Os10g0565100 (Os10g0565100 protein) in Oryza sativa [A0A0P0XYC7]

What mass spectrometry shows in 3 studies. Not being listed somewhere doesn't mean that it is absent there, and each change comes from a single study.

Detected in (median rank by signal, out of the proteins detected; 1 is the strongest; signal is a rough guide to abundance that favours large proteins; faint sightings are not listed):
* shoot — rank 2200 of 4300 (1 study)
* shoot (Oryza sativa with Rhizoctonia solani) — rank 2600 of 4300 (1 study)
* leaf — rank 3500 of 6800 (2 studies, 2900 to 4200)